Title: HEBP1 Heme binding protein 1, Chlorocebus sabaeus

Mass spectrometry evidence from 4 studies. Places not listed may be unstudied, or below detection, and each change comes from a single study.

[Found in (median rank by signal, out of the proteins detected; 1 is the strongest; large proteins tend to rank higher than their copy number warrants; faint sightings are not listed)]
COS-7 cells | no. 2700 of 7900 (1 study)
Vero E6 cells | no. 2400 of 5100 (2 studies, 840 to 3900)
Vero E6 cells (Chlorocebus sabaeus with Severe acute respiratory syndrome coronavirus 2) | no. 2600 of 4400 (3 studies, 860 to 3800)